dalao (Brahma associated protein 111kD) in Drosophila melanogaster

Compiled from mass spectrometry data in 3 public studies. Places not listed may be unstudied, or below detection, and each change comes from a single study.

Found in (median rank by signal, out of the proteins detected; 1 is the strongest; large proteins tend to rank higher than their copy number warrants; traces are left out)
- S2R+ cells [rank 1400 of 4200 (1 study)]
- head [rank 2300 of 5300 (1 study)]

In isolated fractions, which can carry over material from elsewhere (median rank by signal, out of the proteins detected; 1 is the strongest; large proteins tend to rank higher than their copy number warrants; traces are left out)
- embryo, nuclear matrix [rank 310 of 1300 (1 study)]

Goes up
- Drosophila S2R+ cells | Fl(2)d knockdown vs lacZ control knockdown | 1.7x (n=4)